Cdin1 – CDAN1-interacting nuclease 1, Mus musculus

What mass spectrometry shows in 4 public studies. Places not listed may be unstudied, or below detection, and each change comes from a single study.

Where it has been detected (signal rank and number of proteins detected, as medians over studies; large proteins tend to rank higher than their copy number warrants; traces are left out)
- bone marrow inflammatory monocytes — no. 4000 of 6700 (1 study)
- B cells — no. 4600 of 7500 (1 study)
- pluripotent stem cells — no. 4700 of 7000 (1 study)

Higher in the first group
- CD3/CD28 stimulation for 48 h vs not stimulated, Foxk1 knockout [CD8+ T cells from wild-type mice]: 1.5x (n=4)